LOC107942900 (Anther-specific protein LAT52) in Gossypium hirsutum [A0A1U8MZ90]

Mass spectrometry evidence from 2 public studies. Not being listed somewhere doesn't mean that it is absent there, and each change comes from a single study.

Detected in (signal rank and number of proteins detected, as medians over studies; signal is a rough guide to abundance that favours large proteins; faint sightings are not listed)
mature pollen — #10 of 4400 (1 study)
pollen, binucleate microspore stage — #34 of 4500 (1 study)
pollen — #26 of 810 (1 study)
anther — #1300 of 3100 (1 study)
leaf — #1700 of 3000 (1 study)